PTK7 Inactive tyrosine-protein kinase 7 in Macaca mulatta [F7G3Z5]

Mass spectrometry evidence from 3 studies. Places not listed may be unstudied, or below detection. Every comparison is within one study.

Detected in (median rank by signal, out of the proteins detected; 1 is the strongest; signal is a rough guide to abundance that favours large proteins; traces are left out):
uterus	#470 of 4800 (1 study)
fallopian tube	#800 of 6400 (1 study)
ovary	#730 of 4400 (1 study)
lung	#1100 of 6200 (1 study)
spleen	#1300 of 6400 (1 study)
thymus	#1800 of 6800 (1 study)
adrenal gland	#2000 of 7100 (1 study)
skin of back	#1700 of 5300 (1 study)
cecum	#1900 of 6500 (1 study)
seminal plasma	#1000 of 1600 (1 study)
thyroid gland	#2200 of 5000 (1 study)
facial skin	#2000 of 3400 (1 study)
ileocecum	#2600 of 5300 (1 study)
stomach	#3000 of 6600 (1 study)
pituitary gland	#3100 of 7200 (1 study)
pancreas	#3300 of 5300 (1 study)
kidney	#3600 of 5900 (1 study)
duodenum	#3600 of 5900 (1 study)
hypothalamus	#4100 of 6100 (1 study)

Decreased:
gestation day 110 vs day 85 [albumin-depleted amniotic fluid from pregnant rhesus macaques]: 1.7× (n=7)
gestation day 135 vs day 85 [albumin-depleted amniotic fluid from pregnant rhesus macaques]: 1.8× (n=7)